**HexCer 18:1;O2/18:0;O**

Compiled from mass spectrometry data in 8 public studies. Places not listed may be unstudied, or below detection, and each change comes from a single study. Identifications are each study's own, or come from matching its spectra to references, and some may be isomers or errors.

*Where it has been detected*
cerebrum (Mus musculus) [2 studies]
blood plasma (Homo sapiens) [1 study]
superior frontal grey matter (Homo sapiens) [1 study]
superior frontal white matter (Homo sapiens) [1 study]
superior parietal grey matter (Homo sapiens) [1 study]
superior parietal white matter (Homo sapiens) [1 study]
hippocampus (Homo sapiens) [1 study]
dorsolateral prefrontal cortex (Homo sapiens) [1 study]
brain (Mesocricetus auratus) [1 study]
brain (Mus musculus) [1 study]
ear skin (Mus musculus) [1 study]
feces (Mus musculus) [1 study]
spinal cord (Mus musculus) [1 study]